## Macaca mulatta PTGES3, Prostaglandin E synthase 3 [A0A1D5Q915]

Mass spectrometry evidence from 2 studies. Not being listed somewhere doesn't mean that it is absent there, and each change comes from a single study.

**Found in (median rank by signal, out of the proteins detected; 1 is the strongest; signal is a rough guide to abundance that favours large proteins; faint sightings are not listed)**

* pituitary gland; no. 150 of 7200 (1 study)
* thymus; no. 190 of 6800 (1 study)
* adrenal gland; no. 210 of 7100 (1 study)
* cecum; no. 240 of 6500 (1 study)
* spleen; no. 270 of 6400 (1 study)
* uterus; no. 240 of 4800 (1 study)
* hypothalamus; no. 290 of 6100 (1 study)
* supramarginal gyrus; no. 300 of 6200 (1 study)
* thyroid gland; no. 270 of 5000 (1 study)
* skin of back; no. 280 of 5300 (1 study)
* superior temporal gyrus; no. 320 of 6000 (1 study)
* lung; no. 350 of 6200 (1 study)
* frontal pole; no. 350 of 6000 (1 study)
* ileocecum; no. 340 of 5300 (1 study)
* duodenum; no. 380 of 5900 (1 study)
* fallopian tube; no. 400 of 6400 (1 study)
* hippocampus; no. 390 of 5800 (1 study)
* aortic arch; no. 360 of 4800 (1 study)
* facial skin; no. 370 of 3400 (1 study)
* liver; no. 460 of 4900 (1 study)
* pancreas; no. 480 of 5300 (1 study)
* stomach; no. 660 of 6600 (1 study)
* carotid artery; no. 560 of 4500 (1 study)
* ovary; no. 560 of 4400 (1 study)
* femoral artery; no. 500 of 3500 (1 study)
* kidney; no. 840 of 5900 (1 study)
* femoral vein; no. 720 of 3300 (1 study)
* dorsolateral prefrontal cortex; no. 490 of 1100 (1 study)
* skeletal muscle; no. 740 of 2000 (1 study)
* primary visual cortex; no. 640 of 1200 (1 study)
* heart; no. 1200 of 3300 (1 study)
* entorhinal cortex; no. 870 of 1300 (1 study)